== Escherichia coli dapF (Diaminopimelate epimerase) ==

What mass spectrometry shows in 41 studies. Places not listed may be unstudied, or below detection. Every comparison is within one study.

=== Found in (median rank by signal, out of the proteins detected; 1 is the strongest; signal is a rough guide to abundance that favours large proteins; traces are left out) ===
biofilm [#980 of 2100 (2 studies, 960 to 1000)]
cultured cells (Escherichia coli with Piromyces finnis) [#900 of 1600 (1 study)]
cultured cells [#1100 of 2000 (32 studies, middle half 880 to 1300)]
cultured cells (Escherichia coli with Escherichia virus T7) [#1400 of 2700 (1 study)]
cultured cells (Escherichia coli with Escherichia phage hildybeyeler) [#1300 of 2400 (1 study)]
biofilm (Proteus mirabilis with Escherichia coli) [#2900 of 5300 (1 study)]
biofilm (Proteus mirabilis with Escherichia coli with Enterococcus faecalis) [#3300 of 5700 (1 study)]

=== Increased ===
early stationary phase vs exponential phase [OOPS interphase (protein-RNA adducts) from UV-cross-linked Escherichia coli K-12 DH5α cells grown in M9LB medium]: 1.4-fold (n=3)
5x rnpA49 amplification vs rnpA49 parent, both at 30 C [Escherichia coli K-12 MG1655 cultures]: 1.4-fold (n=2)
0.05 mM IPTG vs no IPTG, phaB plasmid [engineered E. coli strain MX203 cultures]: 1.6-fold (n=3)

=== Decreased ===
periplasmic hGH production (OmpA signal peptide) vs empty vector [Escherichia coli W3110 Δrha cells carrying a rhamnose-inducible expression vector, grown in LB]: quantified only in empty vector (n=3)
human serum vs RPMI medium, 2 h [Escherichia coli clinical strain B36 cells]: 1.9-fold (n=6)
aerobic vs anaerobic growth, wild type [Escherichia coli K-12 MG1655 cells grown in MOPS glucose minimal medium]: 1.8-fold (n=3)
exponential phase vs lag phase [Escherichia coli K-12 DH5α cells grown in M9LB medium]: 1.3-fold (n=3)

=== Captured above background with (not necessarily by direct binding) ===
Resc4 pull-down vs column without bait [soluble lysate of Escherichia coli on Ni-NTA columns]: quantified only in Resc4 bait (n=2)